**HAGH (Hydroxyacylglutathione hydrolase, mitochondrial) in Equus caballus [A0A3Q2HK14]**

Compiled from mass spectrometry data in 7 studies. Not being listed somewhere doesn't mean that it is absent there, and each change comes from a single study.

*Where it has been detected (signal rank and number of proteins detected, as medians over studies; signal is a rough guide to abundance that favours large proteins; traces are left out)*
• left atrium	rank 370 of 3100 (3 studies, 280 to 510)
• left ventricle	rank 420 of 3600 (2 studies, 310 to 530)
• right atrium	rank 440 of 3900 (2 studies, 340 to 540)
• right ventricle	rank 500 of 4600 (1 study)
• sperm	rank 120 of 180 (1 study)
• superficial digital flexor tendon	rank 1300 of 4600 (1 study)
• deep digital flexor tendon	rank 1300 of 3900 (1 study)
• common digital extensor tendon	rank 1500 of 3800 (1 study)
• articular cartilage	rank 1500 of 3000 (1 study)
• myofibroblasts	rank 2200 of 3200 (1 study)